## Proteins of human serum in the Triton X-114 aqueous phase captured by nanodiamonds at pH 11

Human serum was mixed with Triton X-114 and warmed so that it split into a detergent-rich phase and an aqueous phase. Proteins in the aqueous phase were then adsorbed onto nanodiamond particles after the solution was made alkaline (pH 11) with sodium carbonate. This is the first of three sequential captures at falling pH. The particles carrying bound proteins were digested and analysed by label-free LC-MS/MS.

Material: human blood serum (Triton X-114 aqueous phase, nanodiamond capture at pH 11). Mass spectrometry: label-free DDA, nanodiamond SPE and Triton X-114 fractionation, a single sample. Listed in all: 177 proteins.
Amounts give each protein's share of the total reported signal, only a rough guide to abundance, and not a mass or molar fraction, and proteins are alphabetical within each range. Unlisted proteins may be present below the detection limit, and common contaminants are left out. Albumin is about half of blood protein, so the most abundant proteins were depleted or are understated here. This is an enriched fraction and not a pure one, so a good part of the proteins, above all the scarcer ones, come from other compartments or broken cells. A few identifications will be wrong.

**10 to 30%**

| Gene | Name |
| --- | --- |
| ALB | Albumin |

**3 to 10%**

| Symbol | Description |
| --- | --- |
| A2M | Alpha-2-macroglobulin |
| APOB | Apolipoprotein B-100 |
| C3 | Complement C3 |
| CFB | Complement factor B |
| F2 | Prothrombin |
| GSN | Gelsolin |
| ITIH4 | Inter-alpha-trypsin inhibitor heavy chain H4 |
| VTN | Vitronectin |

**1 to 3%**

| Symbol | Name |
| --- | --- |
| APOA1 | Apolipoprotein A-I |
| APOA4 | Apolipoprotein A-IV |
| APOE | Apolipoprotein E |
| C4A | Complement C4-A |
| C7 | Complement component C7 |
| C8B | Complement component C8 beta chain |
| HP | Haptoglobin |
| ITIH1 | Inter-alpha-trypsin inhibitor heavy chain H1 |
| ITIH2 | Inter-alpha-trypsin inhibitor heavy chain H2 |
| KNG1 | Kininogen-1 |
| PLG | Plasminogen |
| SERPINA1 | Alpha-1-antitrypsin |

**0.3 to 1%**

| Symbol | Protein name |
| --- | --- |
| AMBP | Protein AMBP |
| C2 | Complement C2 |
| C6 | Complement component C6 |
| C8A | Complement component C8 alpha chain |
| C8G | Complement component C8 gamma chain |
| CLU | Clusterin |
| CP | Ceruloplasmin |
| CPN1 | Carboxypeptidase N catalytic chain |
| F12 | Coagulation factor XII |
| FN1 | Fibronectin |
| HABP2 | Factor VII-activating protease |
| HPX | Hemopexin |
| HRG | Histidine-rich glycoprotein |
| IGHA1 | Immunoglobulin heavy constant alpha 1 |
| IGHG1 | Immunoglobulin gamma-1 heavy chain |
| IGLC3 | Immunoglobulin lambda constant 3 |
| P0DOX7 | Immunoglobulin kappa light chain |
| PPBP | Platelet basic protein |
| SERPINC1 | Antithrombin-III |
| SERPIND1 | Heparin cofactor 2 |
| TF | Serotransferrin |

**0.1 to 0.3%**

| Gene name | Description |
| --- | --- |
| AHSG | Alpha-2-HS-glycoprotein |
| APOA2 | Apolipoprotein A-II |
| C9 | Complement component C9 |
| CFD | Complement factor D |
| CFI | Complement factor I |
| CPB2 | Carboxypeptidase B2 |
| F10 | Coagulation factor X |
| F5 | Coagulation factor V |
| FGA | Fibrinogen alpha chain |
| GC | Vitamin D-binding protein |
| IGHG2 | Immunoglobulin heavy constant gamma 2 |
| IGHG3 | Immunoglobulin heavy constant gamma 3 |
| IGHM | Immunoglobulin heavy constant mu |
| MST1 | Hepatocyte growth factor-like protein |
| PF4 | Platelet factor 4 |
| SERPINA5 | Plasma serine protease inhibitor |
| TTR | Transthyretin |

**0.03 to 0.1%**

| Gene | Protein |
| --- | --- |
| ACTG1/ACTB | Actin, cytoplasmic 2 |
| APOH | Beta-2-glycoprotein 1 |
| APOL1 | Apolipoprotein L1 |
| DSP | Desmoplakin |
| FABP5 | Fatty acid-binding protein 5 |
| HBA1 | Hemoglobin subunit alpha |
| HSPB1 | Heat shock protein beta-1 |
| IGHG4 | Immunoglobulin heavy constant gamma 4 |
| IGKC | Immunoglobulin kappa constant |
| IGLL5/IGLC1 | Immunoglobulin lambda-1 light chain |
| LGALS7 | Galectin-7 |
| LTF | Lactotransferrin |
| ORM1 | Alpha-1-acid glycoprotein 1 |
| SELENOP | Selenoprotein P |
| SERPINA3 | Alpha-1-antichymotrypsin |
| SERPINF1 | Pigment epithelium-derived factor |
| SERPINF2 | Alpha-2-antiplasmin |
| SPP2 | Secreted phosphoprotein 24 |

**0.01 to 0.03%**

| Gene | Protein |
| --- | --- |
| A1BG | Alpha-1B-glycoprotein |
| AGT | Angiotensinogen |
| ANG | Angiogenin |
| APOD | Apolipoprotein D |
| C4B | Complement C4-B |
| EEF1A1/EEF1A1P5/EEF1A2 | Elongation factor 1-alpha 1 |
| FCN2 | Ficolin-2 |
| FGB | Fibrinogen beta chain |
| GPLD1 | Phosphatidylinositol-glycan-specific phospholipase D |
| H4C1 | Histone H4 |
| HPR | Haptoglobin-related protein |
| IGF2 | Insulin-like growth factor 2 |
| IGFALS | Insulin-like growth factor-binding protein complex acid labile subunit |
| IGFBP3 | Insulin-like growth factor-binding protein 3 |
| IGFBP6 | Insulin-like growth factor-binding protein 6 |
| IGKV2-30 | Immunoglobulin kappa variable 2-30 |
| IGKV3-20 | Immunoglobulin kappa variable 3-20 |
| JCHAIN | Immunoglobulin J chain |
| JUP | Junction plakoglobin |
| KLKB1 | Plasma kallikrein |
| P0DOX2 | Immunoglobulin alpha-2 heavy chain |
| PCOLCE | Procollagen C-endopeptidase enhancer 1 |
| PRG4 | Proteoglycan 4 |
| S100A8 | Protein S100-A8 |
| S100A9 | Protein S100-A9 |
| SAA1 | Serum amyloid A-1 protein |
| SAA4 | Serum amyloid A-4 protein |
| SERPING1 | Plasma protease C1 inhibitor |

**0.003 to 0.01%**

| Gene name | Protein |
| --- | --- |
| ADAMTSL4 | ADAMTS-like protein 4 |
| ALDOA | Fructose-bisphosphate aldolase A |
| APOC1 | Apolipoprotein C-I |
| APOC3 | Apolipoprotein C-III |
| AZGP1 | Zinc-alpha-2-glycoprotein |
| COL18A1 | Collagen alpha-1(XVIII) chain |
| COL6A3 | Collagen alpha-3(VI) chain |
| CRTAC1 | Cartilage acidic protein 1 |
| DEFA3/DEFA1 | Neutrophil defensin 3 |
| ECM1 | Extracellular matrix protein 1 |
| ENO1 | Alpha-enolase |
| EPPK1 | Epiplakin |
| F11 | Coagulation factor XI |
| FBLN1 | Fibulin-1 |
| FCN3 | Ficolin-3 |
| FETUB | Fetuin-B |
| FGG | Fibrinogen gamma chain |
| GAPDH | Glyceraldehyde-3-phosphate dehydrogenase |
| GSTP1 | Glutathione S-transferase P |
| HSP90AA1/HSP90AB1 | Heat shock protein HSP 90-alpha |
| HSPA1A/HSPA1B/HSPA1L | Heat shock 70 kDa protein 1A |
| HSPA5 | Endoplasmic reticulum chaperone BiP |
| HSPA8/HSPA2 | Heat shock cognate 71 kDa protein |
| IGFBP2 | Insulin-like growth factor-binding protein 2 |
| IGHV1-3 | Immunoglobulin heavy variable 1-3 |
| IGHV3-23 | Immunoglobulin heavy variable 3-23 |
| IGHV3-7/IGHV3-21/IGHV3-48/… | Immunoglobulin heavy variable 3-7 |
| IGHV6-1 | Immunoglobulin heavy variable 6-1 |
| IGLV1-47/IGLV1-44 | Immunoglobulin lambda variable 1-47 |
| IGLV3-19 | Immunoglobulin lambda variable 3-19 |
| IGLV3-21/IGLV3-9 | Immunoglobulin lambda variable 3-21 |
| IGLV7-43/IGLV7-46 | Immunoglobulin lambda variable 7-43 |
| LDHA | L-lactate dehydrogenase A chain |
| LUM | Lumican |
| LYZ | Lysozyme C |
| ORM2 | Alpha-1-acid glycoprotein 2 |
| PFN1 | Profilin-1 |
| PGLYRP2 | N-acetylmuramoyl-L-alanine amidase |
| PKM | Pyruvate kinase PKM |
| PPIA | Peptidyl-prolyl cis-trans isomerase A |
| RARRES2 | Retinoic acid receptor responder protein 2 |
| RBP4 | Retinol-binding protein 4 |
| RNASE4 | Ribonuclease 4 |
| S100A11 | Protein S100-A11 |
| SERPINA10 | Protein Z-dependent protease inhibitor |
| SERPINA4 | Kallistatin |
| THBS1 | Thrombospondin-1 |
| TPI1 | Triosephosphate isomerase |
| TUBA1B/TUBA1C/TUBA1A | Tubulin alpha-1B chain |
| TXN | Thioredoxin |
| YWHAZ | 14-3-3 protein zeta/delta |

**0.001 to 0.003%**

| Gene | Protein |
| --- | --- |
| CFL1 | Cofilin-1 |
| CLEC3B | Tetranectin |
| F9 | Coagulation factor IX |
| HSPG2 | Basement membrane-specific heparan sulfate proteoglycan core protein |
| IGHV1-18 | Immunoglobulin heavy variable 1-18 |
| IGHV3-49 | Immunoglobulin heavy variable 3-49 |
| IGHV3-72 | Immunoglobulin heavy variable 3-72 |
| IGKV4-1 | Immunoglobulin kappa variable 4-1 |
| ITIH3 | Inter-alpha-trypsin inhibitor heavy chain H3 |
| LBP | Lipopolysaccharide-binding protein |
| LMNA | Prelamin-A/C |
| PROC | Vitamin K-dependent protein C |
| QSOX1 | Sulfhydryl oxidase 1 |
| TUBB/TUBB2B/TUBB2A/… | Tubulin beta chain |

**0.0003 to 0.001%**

| Gene name | Protein |
| --- | --- |
| APOC4 | Apolipoprotein C-IV |
| CPN2 | Carboxypeptidase N subunit 2 |
| IGHV3-15 | Immunoglobulin heavy variable 3-15 |
| P4HB | Protein disulfide-isomerase |
| TAGLN2 | Transgelin-2 |
| TGFBI | Transforming growth factor-beta-induced protein ig-h3 |

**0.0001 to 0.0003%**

| Gene name | Description |
| --- | --- |
| MYH9 | Myosin-9 |

Albumin is still the top entry, but inter-alpha-trypsin inhibitor heavy chain H4, complement factor B, vitronectin, gelsolin and apolipoprotein B-100 follow closely. Terminal complement components C6, C7 and all three C8 chains appear prominently, along with coagulation factors such as prothrombin, factor XII and factor X.